# abts-2 (Anion transporter ABTS-2), Caenorhabditis elegans

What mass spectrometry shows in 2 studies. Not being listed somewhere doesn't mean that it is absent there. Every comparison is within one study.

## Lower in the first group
- UV-B (60 mJ/cm2, 6 h) vs mock treatment, in whole L1 larvae of Caenorhabditis elegans (wild type N2): 7.3x (n=5)
- UV-B (60 mJ/cm2, 6 h) vs mock treatment, in whole L1 larvae of Caenorhabditis elegans lin-52(n771) mutants: 21x (n=5)
- day 6 vs day 0, wild type, in insoluble protein aggregates from Caenorhabditis elegans: quantified only in wt D0 (n=3)